== Inositol 4-phosphate ==

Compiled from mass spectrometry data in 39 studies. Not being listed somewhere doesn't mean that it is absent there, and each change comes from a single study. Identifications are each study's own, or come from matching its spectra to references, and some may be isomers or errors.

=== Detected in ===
  liver (Mus musculus) | 6 studies
  blood serum (Mus musculus) | 3 studies
  leaf (Arabidopsis thaliana) | 2 studies
  kidney (Mus musculus) | 2 studies
  heart (Mus musculus) | 2 studies
  bulb (Allium sativum) | 1 study
  seedling shoots (Arabidopsis thaliana) | 1 study
  inflorescence (Arabidopsis thaliana) | 1 study
  root (Arabidopsis thaliana) | 1 study
  cultured cells (Auxenochlorella protothecoides) | 1 study
  blood plasma (Bos taurus) | 1 study
  uterine fluid (Bos taurus) | 1 study
  duodenum (Canis lupus familiaris) | 1 study
  ileum (Canis lupus familiaris) | 1 study
  colon (Canis lupus familiaris) | 1 study
  rectum (Canis lupus familiaris) | 1 study
  cultured cells (Chlamydomonas reinhardtii) | 1 study
  whole body (Drosophila melanogaster) | 1 study
  head (Drosophila melanogaster) | 1 study
  feces (Felis catus) | 1 study
  fruit (Fragaria x ananassa) | 1 study
  MDA-MB-468 cells (Homo sapiens) | 1 study
  cerebrospinal fluid (Homo sapiens) | 1 study
  PC-3 cells (Homo sapiens) | 1 study
  K562 cells (Homo sapiens) | 1 study
  breast milk (Homo sapiens) | 1 study
  blood plasma (Homo sapiens) | 1 study
  liver (Homo sapiens) | 1 study
  blood serum (Homo sapiens) | 1 study
  feces (Homo sapiens) | 1 study
  cerebellum (Homo sapiens) | 1 study
  inferior temporal gyrus (Homo sapiens) | 1 study
  rectal tumor (Homo sapiens) | 1 study
  HEK293 cells (Homo sapiens) | 1 study
  leaf (Lactuca sativa) | 1 study
  fruit (Malus domestica) | 1 study
  juvenile (Metacarcinus magister) | 1 study
  lung (Mus musculus) | 1 study
  bone marrow-derived macrophages (Mus musculus) | 1 study
  blood plasma (Mus musculus) | 1 study
  cecal contents (Mus musculus with Bacteroides thetaiotaomicron with Clostridium sporogenes with Escherichia coli) | 1 study
  cecal contents (Mus musculus with Bacteroides thetaiotaomicron with Clostridium sporogenes with Escherichia coli with Clostridioides difficile) | 1 study
  skeletal muscle (Mus musculus) | 1 study
  brain (Mus musculus) | 1 study
  leaf (Ocimum basilicum) | 1 study
  whole plant (Oryza sativa) | 1 study
  duodenum (Rattus norvegicus) | 1 study
  ileum (Rattus norvegicus) | 1 study
  heart (Rattus norvegicus) | 1 study
  liver (Rattus norvegicus) | 1 study
  blood serum (Rattus norvegicus) | 1 study
  esophageal epithelium (Rattus norvegicus) | 1 study
  cultured cells (Saccharomyces cerevisiae) | 1 study
  fruit (Solanum lycopersicum) | 1 study
  feces (Sus scrofa) | 1 study
  feces (Sus scrofa with Escherichia coli) | 1 study
  feces (microbial community with Canis lupus familiaris) | 1 study

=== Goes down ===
  wild-type vs toxin-deficient C. difficile R20291 infection, in cecal contents of gnotobiotic Swiss Webster mice colonized with B. thetaiotaomicron, C. sporogenes and E. coli: 7.3x (n=5)
  clindamycin with placebo (days 26-28) vs baseline, in feces of healthy adult domestic shorthair cats: 4.2x (n=8)
  clindamycin with synbiotic (days 26-28) vs baseline, in feces of healthy adult domestic shorthair cats: 3.2x (n=8)
  clindamycin with synbiotic (end of 21-day treatment) vs baseline, in feces of healthy adult domestic shorthair research cats: 3.4x (n=7)
  day 6 vs day -1 in sham-dosed controls, in feces of weaned piglets: 8x (n=4)